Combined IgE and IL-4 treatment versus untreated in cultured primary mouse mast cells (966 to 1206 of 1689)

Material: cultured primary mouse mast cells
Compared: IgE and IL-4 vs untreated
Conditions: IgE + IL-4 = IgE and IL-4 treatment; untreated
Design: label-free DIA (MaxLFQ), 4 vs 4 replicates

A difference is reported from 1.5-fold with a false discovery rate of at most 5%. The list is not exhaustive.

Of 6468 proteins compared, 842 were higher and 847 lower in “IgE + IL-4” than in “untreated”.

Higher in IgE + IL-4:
Slc38a2 (Sodium-coupled neutral amino acid symporter 2) [Q8CFE6]; 1.8×, 4/4 agree
Fam219b (Protein FAM219B) [Q14DQ1]; 1.8×, 4/4 agree
Csf2rb2 (Interleukin-3 receptor class 2 subunit beta) [P26954]; 1.8×, 4/4 agree
Cd99l2 (CD99 antigen-like protein 2) [Q8BIF0]; 1.8×, 4/4 agree
Cobll1 (Cordon-bleu protein-like 1) [Q3UMF0]; 1.7×, 4/4 agree
Nedd8 (Ubiquitin-like protein NEDD8) [P29595]; 1.7×, 4/4 agree
P2rx7 (P2X purinoceptor 7) [Q9Z1M0]; 1.7×, 4/4 agree
Borcs8 (BLOC-1-related complex subunit 8) [Q9D6Y4]; 1.7×, 4/4 agree
Nup153 (Nuclear pore complex protein Nup153) [E9Q3G8]; 1.7×, 4/4 agree
Rabif (Guanine nucleotide exchange factor MSS4) [Q91X96]; 1.7×, 4/4 agree
2410004B18Rik (RIKEN cDNA 2410004B18 gene) [D6RCI4]; 1.7×, 4/4 agree
Mrpl41 (Large ribosomal subunit protein mL41) [Q9CQN7]; 1.7×, 4/4 agree
Ttyh3 (Protein tweety homolog 3) [Q6P5F7]; 1.7×, 4/4 agree
Adipor1 (Adiponectin receptor protein 1) [Q91VH1]; 1.7×, 4/4 agree
Ppt2 (Lysosomal thioesterase PPT2) [O35448]; 1.7×, 4/4 agree
Washc2 (WASH complex subunit 2) [Q6PGL7]; 1.7×, 4/4 agree
Itgav (Integrin alpha-V) [P43406]; 1.7×, 4/4 agree
Eif3j1/Eif3j2 (Eukaryotic translation initiation factor 3 subunit J-A) [Q3UGC7]; 1.7×, 4/4 agree
Zfp644 (Zinc finger protein 644) [E9PXI9]; 1.7×, 4/4 agree
Vmac (Vimentin-type intermediate filament-associated coiled-coil protein) [Q8BP01]; 1.7×, 4/4 agree
Gba1 (Lysosomal acid glucosylceramidase) [P17439]; 1.7×, 4/4 agree
Ddhd2 (Triacylglycerol hydrolase DDHD2) [Q80Y98]; 1.7×, 4/4 agree
Timm8b (Mitochondrial import inner membrane translocase subunit Tim8 B) [P62077]; 1.7×, 4/4 agree
Rbm3 (RNA-binding protein 3) [O89086]; 1.7×, 4/4 agree
Cd2bp2 (CD2 antigen cytoplasmic tail-binding protein 2) [Q9CWK3]; 1.7×, 4/4 agree
Itch (E3 ubiquitin-protein ligase Itchy) [Q8C863]; 1.7×, 4/4 agree
Ndufb7 (NADH dehydrogenase [ubiquinone] 1 beta subcomplex subunit 7) [Q9CR61]; 1.7×, 4/4 agree
Aoah (Acyloxyacyl hydrolase) [O35298]; 1.7×, 4/4 agree
Clec10a (C-type lectin domain family 10 member A) [P49300]; 1.7×, 4/4 agree
Atp6v0a2 (V-type proton ATPase 116 kDa subunit a 2) [P15920]; 1.7×, 4/4 agree
Smap1 (Stromal membrane-associated protein 1) [Q91VZ6]; 1.7×, 4/4 agree
Ptgir (Prostacyclin receptor) [P43252]; 1.7×, 4/4 agree
Lsm12 (Protein LSM12) [Q9D0R8]; 1.7×, 4/4 agree
Slc2a9 (Solute carrier family 2, facilitated glucose transporter member 9) [Q3T9X0]; 1.7×, 4/4 agree
Gab2 (GRB2-associated-binding protein 2) [Q9Z1S8]; 1.7×, 4/4 agree
Dld (Dihydrolipoyl dehydrogenase, mitochondrial) [O08749]; 1.7×, 4/4 agree
Slc17a5 (Sialin) [Q8BN82]; 1.7×, 4/4 agree
Purb (Transcriptional regulator protein Pur-beta) [O35295]; 1.7×, 4/4 agree
Sp4 (Transcription factor Sp4) [Q62445]; 1.7×, 4/4 agree
Golim4 (Golgi integral membrane protein 4) [Q8BXA1]; 1.7×, 4/4 agree
Rplp1 (Large ribosomal subunit protein P1) [P47955]; 1.7×, 4/4 agree
Lgals1 (Galectin-1) [P16045]; 1.7×, 4/4 agree
Spns1 (Protein spinster homolog 1) [Q8R0G7]; 1.7×, 4/4 agree
Gnpda1 (Glucosamine-6-phosphate deaminase 1) [O88958]; 1.7×, 4/4 agree
Atp13a2 (Polyamine-transporting ATPase 13A2) [Q9CTG6]; 1.7×, 4/4 agree
Pctp (Phosphatidylcholine transfer protein) [P53808]; 1.7×, 4/4 agree
Hdac6 (Protein deacetylase HDAC6) [Q9Z2V5]; 1.7×, 4/4 agree
P33monox (Putative monooxygenase p33MONOX) [Q9DBN4]; 1.7×, 4/4 agree
Pik3cd (Phosphatidylinositol 4,5-bisphosphate 3-kinase catalytic subunit delta isoform) [O35904]; 1.7×, 4/4 agree
Ttyh2 (Protein tweety homolog 2) [Q3TH73]; 1.7×, 4/4 agree
Tmem184b (Transmembrane protein 184B) [Q8BG09]; 1.7×, 4/4 agree
Nid1 (Nidogen-1) [P10493]; 1.7×, 4/4 agree
Arfgap1 (ADP-ribosylation factor GTPase-activating protein 1) [Q9EPJ9]; 1.7×, 4/4 agree
Fam117b (Protein FAM117B) [Q3U3E2]; 1.7×, 4/4 agree
Gpr107 (Protein GPR107) [Q8BUV8]; 1.7×, 4/4 agree
Dag1 (Dystroglycan 1) [Q62165]; 1.7×, 4/4 agree
Timm10 (Mitochondrial import inner membrane translocase subunit Tim10) [P62073]; 1.7×, 4/4 agree
Shroom4 (Protein Shroom4) [Q1W617]; 1.7×, 4/4 agree
Pam16 (Mitochondrial import inner membrane translocase subunit TIM16) [Q9CQV1]; 1.7×, 4/4 agree
Tmem94 (Transmembrane protein 94) [Q7TSH8]; 1.7×, 2/2 agree
Selenos (Selenoprotein S) [Q9BCZ4]; 1.7×, 4/4 agree
Wwp2 (NEDD4-like E3 ubiquitin-protein ligase WWP2) [Q9DBH0]; 1.7×, 4/4 agree
Fgd2 (FYVE, RhoGEF and PH domain-containing protein 2) [Q8BY35]; 1.7×, 4/4 agree
COA4 (Cytochrome c oxidase assembly factor 4 homolog, mitochondrial) [Q8BT51]; 1.7×, 4/4 agree
Pura (Transcriptional activator protein Pur-alpha) [P42669]; 1.7×, 4/4 agree
Rpl39 (Large ribosomal subunit protein eL39) [P62892]; 1.7×, 4/4 agree
Pfdn4 (Prefoldin subunit 4) [E9Q6U4]; 1.7×, 4/4 agree
Rpl29 (Large ribosomal subunit protein eL29) [P47915]; 1.7×, 4/4 agree
Vbp1 (Prefoldin subunit 3) [P61759]; 1.7×, 4/4 agree
Stx3 (Syntaxin-3) [Q64704]; 1.7×, 4/4 agree
Atg13 (Autophagy-related protein 13) [Q91YI1]; 1.7×, 4/4 agree
Fxn (Frataxin, mitochondrial) [O35943]; 1.7×, 4/4 agree
Fn1 (Fibronectin) [P11276]; 1.7×, 4/4 agree
Npr2 (Atrial natriuretic peptide receptor 2) [Q6VVW5]; 1.7×, 4/4 agree
Psen1 (Presenilin-1) [P49769]; 1.7×, 4/4 agree
Mcpt4 (Mast cell protease 4) [P21812]; 1.7×, 4/4 agree
Cdk2ap1 (Cyclin-dependent kinase 2-associated protein 1) [O35207]; 1.7×, 4/4 agree
Spint1 (Kunitz-type protease inhibitor 1) [Q9R097]; 1.7×, 3/3 agree
Rpe (Ribulose-phosphate 3-epimerase) [Q8VEE0]; 1.7×, 4/4 agree
Tom1 (Target of Myb1 membrane trafficking protein) [O88746]; 1.7×, 4/4 agree
Lrrc20 (Leucine-rich repeat-containing protein 20) [Q8CI70]; 1.7×, 4/4 agree
Serinc3 (Serine incorporator 3) [Q9QZI9]; 1.7×, 4/4 agree
Pde3b (cGMP-inhibited 3',5'-cyclic phosphodiesterase 3B) [Q61409]; 1.7×, 4/4 agree
Ptprj (Receptor-type tyrosine-protein phosphatase eta) [Q64455]; 1.7×, 4/4 agree
Pex14 (Peroxisomal membrane protein PEX14) [Q9R0A0]; 1.7×, 4/4 agree
Stard3nl (STARD3 N-terminal-like protein) [Q9DCI3]; 1.7×, 4/4 agree
Dnajc5 (DnaJ homolog subfamily C member 5) [P60904]; 1.7×, 4/4 agree
Nucb2 (Nucleobindin-2) [P81117]; 1.7×, 4/4 agree
Samsn1 (SAM domain-containing protein SAMSN-1) [P57725]; 1.7×, 4/4 agree
Psen2 (Presenilin-2) [Q61144]; 1.7×, 4/4 agree
Ubqln2 (Ubiquilin-2) [Q9QZM0]; 1.7×, 4/4 agree
Abcb6 (ATP-binding cassette sub-family B member 6) [Q9DC29]; 1.7×, 4/4 agree
Pafah1b2 (Platelet-activating factor acetylhydrolase IB subunit alpha2) [Q61206]; 1.7×, 4/4 agree
Snx8 (Sorting nexin-8) [Q8CFD4]; 1.7×, 4/4 agree
Sod1 (Superoxide dismutase [Cu-Zn]) [P08228]; 1.7×, 4/4 agree
Hvcn1 (Voltage-gated hydrogen channel 1) [Q3U2S8]; 1.7×, 4/4 agree
Aga (N(4)-(beta-N-acetylglucosaminyl)-L-asparaginase) [Q64191]; 1.7×, 4/4 agree
Tmem179b (Transmembrane protein 179B) [Q9CY24]; 1.7×, 4/4 agree
Vapb (Vesicle-associated membrane protein-associated protein B) [Q9QY76]; 1.7×, 4/4 agree
Map1lc3b (Microtubule-associated protein 1 light chain 3 beta) [Q9CQV6]; 1.7×, 4/4 agree
Fkbpl (FK506-binding protein-like) [O35450]; 1.7×, 4/4 agree
Snap47 (Synaptosomal-associated protein 47) [Q8R570]; 1.7×, 4/4 agree
Vamp3 (Vesicle-associated membrane protein 3) [P63024]; 1.7×, 4/4 agree
Cox4i1 (Cytochrome c oxidase subunit 4 isoform 1, mitochondrial) [P19783]; 1.7×, 4/4 agree
Scamp2 (Secretory carrier-associated membrane protein 2) [Q9ERN0]; 1.7×, 4/4 agree
Abi2 (Abl interactor 2) [P62484]; 1.7×, 3/3 agree
Hspa4l (Heat shock 70 kDa protein 4L) [P48722]; 1.7×, 4/4 agree
Ube3b (Ubiquitin-protein ligase E3B) [Q9ES34]; 1.7×, 4/4 agree
Abl1 (Tyrosine-protein kinase ABL1) [P00520]; 1.7×, 4/4 agree
Lonp1 (Lon protease homolog, mitochondrial) [Q8CGK3]; 1.7×, 4/4 agree
Znf318 (Zinc finger protein 318) [Q99PP2]; 1.7×, 3/3 agree
Rab1a (Ras-related protein Rab-1A) [P62821]; 1.7×, 4/4 agree
Wipf1 (WAS/WASL-interacting protein family member 1) [Q8K1I7]; 1.7×, 4/4 agree
Baiap2 (BAR/IMD domain-containing adapter protein 2) [Q8BKX1]; 1.7×, 4/4 agree
4933434E20Rik (RIKEN cDNA 4933434E20 gene) [H7BX33]; 1.7×, 4/4 agree
Enah (Protein enabled homolog) [Q03173]; 1.7×, 4/4 agree
Slc12a4 (Solute carrier family 12 member 4) [Q9JIS8]; 1.7×, 4/4 agree
Ctsz (Cathepsin Z) [Q9WUU7]; 1.7×, 4/4 agree
Nfu1 (NFU1 iron-sulfur cluster scaffold homolog, mitochondrial) [Q9QZ23]; 1.7×, 4/4 agree
Naxd (ATP-dependent (S)-NAD(P)H-hydrate dehydratase) [Q9CZ42]; 1.7×, 4/4 agree
Dtnbp1 (Dysbindin) [Q91WZ8]; 1.7×, 4/4 agree

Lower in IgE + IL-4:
Phf6 (PHD finger protein 6) [Q9D4J7]; 1.7×, 4/4 agree
Ppp4r3a (Serine/threonine-protein phosphatase 4 regulatory subunit 3A) [Q6P2K6]; 1.7×, 4/4 agree
Hat1 (Histone acetyltransferase type B catalytic subunit) [Q8BY71]; 1.7×, 3/3 agree
Prkar2b (cAMP-dependent protein kinase type II-beta regulatory subunit) [P31324]; 1.7×, 4/4 agree
Rnf40 (E3 ubiquitin-protein ligase BRE1B) [Q3U319]; 1.7×, 4/4 agree
Ift22 (Intraflagellar transport protein 22 homolog) [Q9DAI2]; 1.7×, 4/4 agree
Ears2 (Nondiscriminating glutamyl-tRNA synthetase EARS2, mitochondrial) [Q9CXJ1]; 1.7×, 2/2 agree
Nt5dc2 (5'-nucleotidase domain-containing 2) [A0A2I3BR81]; 1.7×, 4/4 agree
Polr3f (DNA-directed RNA polymerase III subunit RPC6) [Q921X6]; 1.7×, 4/4 agree
U2surp (U2 snRNP-associated SURP motif-containing protein) [Q6NV83]; 1.7×, 4/4 agree
Mta2 (Metastasis-associated protein MTA2) [Q9R190]; 1.7×, 4/4 agree
Nin (Ninein) [Q61043]; 1.7×, 4/4 agree
Oat (Ornithine aminotransferase, mitochondrial) [P29758]; 1.7×, 4/4 agree
Hells (Lymphocyte-specific helicase) [Q60848]; 1.7×, 2/2 agree
Krr1 (KRR1 small subunit processome component homolog) [Q8BGA5]; 1.7×, 4/4 agree
Sars2 (Serine--tRNA ligase, mitochondrial) [Q9JJL8]; 1.7×, 3/3 agree
Zc3h3 (Zinc finger CCCH domain-containing protein 3) [Q8CHP0]; 1.7×, 4/4 agree
Cpsf2 (Cleavage and polyadenylation specificity factor subunit 2) [O35218]; 1.7×, 4/4 agree
Atf7ip (Activating transcription factor 7-interacting protein 1) [Q7TT18]; 1.7×, 4/4 agree
Chtf18 (Chromosome transmission fidelity protein 18 homolog) [Q8BIW9]; 1.7×, 3/3 agree
Stn1 (CST complex subunit STN1) [Q8K2X3]; 1.7×, 4/4 agree
Ndufs7 (NADH dehydrogenase [ubiquinone] iron-sulfur protein 7, mitochondrial) [Q9DC70]; 1.7×, 4/4 agree
Dhx15 (ATP-dependent RNA helicase DHX15) [O35286]; 1.7×, 4/4 agree
Psrc1 (Proline/serine-rich coiled-coil protein 1) [Q9D0P7]; 1.7×, 4/4 agree
Dtymk (Thymidylate kinase) [P97930]; 1.7×, 4/4 agree
Mrpl16 (Large ribosomal subunit protein uL16m) [Q99N93]; 1.7×, 4/4 agree
Prkdc (DNA-dependent protein kinase catalytic subunit) [P97313]; 1.7×, 4/4 agree
Macroh2a1 (Core histone macro-H2A.1) [Q9QZQ8]; 1.7×, 4/4 agree
Sin3b (Paired amphipathic helix protein Sin3b) [Q62141]; 1.7×, 4/4 agree
Aamp (Angio-associated migratory protein) [J3QN89]; 1.7×, 4/4 agree
Utp15 (U3 small nucleolar RNA-associated protein 15 homolog) [Q8C7V3]; 1.7×, 4/4 agree
Supt6h (Transcription elongation factor SPT6) [Q62383]; 1.7×, 4/4 agree
Tyw5 (tRNA wybutosine-synthesizing protein 5) [A2RSX7]; 1.7×, 4/4 agree
Slx4ip (Protein SLX4IP) [Q9D7Y9]; 1.7×, 4/4 agree
Ttc27 (Tetratricopeptide repeat protein 27) [Q8CD92]; 1.7×, 4/4 agree
Tnrc18 (Trinucleotide repeat-containing gene 18 protein) [Q80WC3]; 1.7×, 4/4 agree
Ranbp2 (E3 SUMO-protein ligase RanBP2) [Q9ERU9]; 1.7×, 4/4 agree
Prpf6 (Pre-mRNA-processing factor 6) [Q91YR7]; 1.7×, 4/4 agree
Zfp280d (Suhw4 protein) [Q8R2V6]; 1.7×, 3/3 agree
Pex6 (Peroxisomal ATPase PEX6) [Q99LC9]; 1.7×, 4/4 agree
Dcaf13 (DDB1- and CUL4-associated factor 13) [Q6PAC3]; 1.7×, 2/2 agree
Setx (Probable helicase senataxin) [A2AKX3]; 1.7×, 3/3 agree
Zw10 (Centromere/kinetochore protein zw10 homolog) [O54692]; 1.7×, 4/4 agree
Arl6ip6 (ADP-ribosylation factor-like protein 6-interacting protein 6) [Q8BH07]; 1.7×, 4/4 agree
Pla2g4a (Cytosolic phospholipase A2) [P47713]; 1.7×, 4/4 agree
Supt16h (FACT complex subunit SPT16) [Q920B9]; 1.7×, 4/4 agree
Pogz (Pogo transposable element with ZNF domain) [Q8BZH4]; 1.7×, 4/4 agree
Kdm6a (Lysine-specific demethylase 6A) [O70546]; 1.7×, 3/3 agree
Mrpl21 (Large ribosomal subunit protein bL21m) [Q9D1N9]; 1.7×, 4/4 agree
Gata2 (Endothelial transcription factor GATA-2) [O09100]; 1.7×, 4/4 agree
Cnot11 (CCR4-NOT transcription complex subunit 11) [Q9CWN7]; 1.7×, 4/4 agree
Suclg2 (Succinate--CoA ligase [GDP-forming] subunit beta, mitochondrial) [Q9Z2I8]; 1.7×, 4/4 agree
Kctd9 (BTB/POZ domain-containing protein KCTD9) [Q80UN1]; 1.7×, 4/4 agree
Cog1 (Conserved oligomeric Golgi complex subunit 1) [Q9Z160]; 1.7×, 4/4 agree
Smarcb1 (SWI/SNF-related matrix-associated actin-dependent regulator of chromatin subfamily B member 1) [Q9Z0H3]; 1.7×, 4/4 agree
Smarcal1 (SWI/SNF-related matrix-associated actin-dependent regulator of chromatin subfamily A-like protein 1) [Q8BJL0]; 1.7×, 4/4 agree
Prpf38a (Pre-mRNA-splicing factor 38A) [Q4FK66]; 1.7×, 4/4 agree
Hsd17b8 ((3R)-3-hydroxyacyl-CoA dehydrogenase) [P50171]; 1.7×, 4/4 agree
Polr2e (DNA-directed RNA polymerases I, II, and III subunit RPABC1) [Q80UW8]; 1.7×, 4/4 agree
Q8K039 (Uncharacterized protein KIAA1143 homolog); 1.7×, 4/4 agree
Txnl4a (Thioredoxin-like protein 4A) [P83877]; 1.7×, 4/4 agree
Wdr7 (WD repeat-containing protein 7) [Q920I9]; 1.7×, 3/3 agree
Hcfc2 (Host cell factor 2) [Q9D968]; 1.7×, 4/4 agree
RO60 (RNA-binding protein Ro60) [O08848]; 1.7×, 4/4 agree
Trip13 (Pachytene checkpoint protein 2 homolog) [Q3UA06]; 1.7×, 4/4 agree
Hnrnpl (Heterogeneous nuclear ribonucleoprotein L) [Q8R081]; 1.7×, 4/4 agree
Acap3 (ArfGAP with coiled-coil, ankyrin repeat and PH domains 3) [A2ADA6]; 1.7×, 3/3 agree
Ints6l (Integrator complex subunit 6-like) [Q8BND4]; 1.7×, 4/4 agree
Anapc7 (Anaphase-promoting complex subunit 7) [Q9WVM3]; 1.7×, 3/3 agree
Ep300 (Histone acetyltransferase p300) [B2RWS6]; 1.7×, 4/4 agree
Smg1 (Serine/threonine-protein kinase SMG1) [Q8BKX6]; 1.7×, 4/4 agree
Maz (Myc-associated zinc finger protein) [P56671]; 1.7×, 3/3 agree
Atl2 (Atlastin-2) [Q6PA06]; 1.7×, 4/4 agree
Ppm1e (Protein phosphatase 1E) [Q80TL0]; 1.7×, 4/4 agree
Nup85 (Nuclear pore complex protein Nup85) [Q8R480]; 1.7×, 4/4 agree
Dis3 (Exosome complex exonuclease RRP44) [Q9CSH3]; 1.7×, 4/4 agree
Taf1 (Transcription initiation factor TFIID subunit 1) [Q80UV9]; 1.7×, 4/4 agree
Aldh18a1 (Delta-1-pyrroline-5-carboxylate synthase) [Q9Z110]; 1.7×, 4/4 agree
Zmiz1 (Zinc finger MIZ domain-containing protein 1) [Q6P1E1]; 1.7×, 4/4 agree
Noc3l (Nucleolar complex protein 3 homolog) [Q8VI84]; 1.7×, 4/4 agree
Pcnt (Pericentrin) [P48725]; 1.7×, 4/4 agree
Rad21 (Double-strand-break repair protein rad21 homolog) [Q61550]; 1.7×, 4/4 agree
Zdhhc6 (Palmitoyltransferase ZDHHC6) [Q9CPV7]; 1.7×, 3/3 agree
Thoc6 (THO complex subunit 6 homolog) [Q5U4D9]; 1.7×, 4/4 agree
Pigt (GPI-anchor transamidase component PIGT) [Q8BXQ2]; 1.7×, 4/4 agree
Gabpb2 (GA-binding protein subunit beta-2) [P81069]; 1.7×, 4/4 agree
Gatad2b (Transcriptional repressor p66-beta) [Q8VHR5]; 1.7×, 4/4 agree
Agk (Acylglycerol kinase, mitochondrial) [Q9ESW4]; 1.7×, 4/4 agree
Mmut (Methylmalonyl-CoA mutase, mitochondrial) [P16332]; 1.7×, 4/4 agree
Usp9x (Ubiquitin carboxyl-terminal hydrolase 9X) [P70398]; 1.7×, 4/4 agree
Ufl1 (E3 UFM1-protein ligase 1) [Q8CCJ3]; 1.6×, 4/4 agree
Depdc7 (DEP domain-containing protein 7) [Q91WS7]; 1.6×, 3/3 agree
Top2b (DNA topoisomerase 2-beta) [Q64511]; 1.6×, 4/4 agree
Hsd17b12 (Very-long-chain 3-oxoacyl-CoA reductase) [O70503]; 1.6×, 4/4 agree
Vwa8 (von Willebrand factor A domain-containing protein 8) [Q8CC88]; 1.6×, 3/3 agree
Cse1l (Exportin-2) [Q9ERK4]; 1.6×, 4/4 agree
Bms1 (BMS1 homolog, ribosome assembly protein (Yeast)) [Q6PGF5]; 1.6×, 4/4 agree
Nup54 (Nuclear pore complex protein Nup54) [Q8BTS4]; 1.6×, 4/4 agree
Rbm45 (RNA-binding protein 45) [Q8BHN5]; 1.6×, 4/4 agree
Ncapd2 (Condensin complex subunit 1) [Q8K2Z4]; 1.6×, 4/4 agree
Mcpt2 (Mast cell protease 2) [P15119]; 1.6×, 4/4 agree
Etfdh (Electron transfer flavoprotein-ubiquinone oxidoreductase, mitochondrial) [Q921G7]; 1.6×, 4/4 agree
Sf3a1 (Splicing factor 3A subunit 1) [Q8K4Z5]; 1.6×, 4/4 agree
Mtif2 (Translation initiation factor IF-2, mitochondrial) [Q91YJ5]; 1.6×, 4/4 agree
Mtco1 (Cytochrome c oxidase subunit 1) [P00397]; 1.6×, 4/4 agree
Gnaq (Guanine nucleotide-binding protein G(q) subunit alpha) [P21279]; 1.6×, 4/4 agree
Rfc2 (Replication factor C subunit 2) [Q9WUK4]; 1.6×, 4/4 agree
Ckap2l (Cytoskeleton-associated protein 2-like) [Q7TS74]; 1.6×, 4/4 agree
Rbbp7 (Histone-binding protein RBBP7) [Q60973]; 1.6×, 4/4 agree
Usp38 (Ubiquitin carboxyl-terminal hydrolase 38) [Q8BW70]; 1.6×, 4/4 agree
Smarcad1 (SWI/SNF-related matrix-associated actin-dependent regulator of chromatin subfamily A containing DEAD/H box 1) [Q04692]; 1.6×, 3/3 agree
Ogfod1 (Prolyl 3-hydroxylase OGFOD1) [Q3U0K8]; 1.6×, 4/4 agree
Morc3 (MORC family CW-type zinc finger protein 3) [F7BJB9]; 1.6×, 4/4 agree
Celf1 (CUGBP Elav-like family member 1) [P28659]; 1.6×, 4/4 agree
Baz1a (Bromodomain adjacent to zinc finger domain protein 1A) [O88379]; 1.6×, 4/4 agree
Gtpbp4 (GTP-binding protein 4) [Q99ME9]; 1.6×, 4/4 agree
Bbc3 (Bcl-2-binding component 3) [Q99ML1]; 1.6×, 4/4 agree
Heatr5a (HEAT repeat-containing protein 5A) [Q5PRF0]; 1.6×, 4/4 agree
Nr3c1 (Glucocorticoid receptor) [P06537]; 1.6×, 4/4 agree
Card11 (Caspase recruitment domain-containing protein 11) [Q8CIS0]; 1.6×, 4/4 agree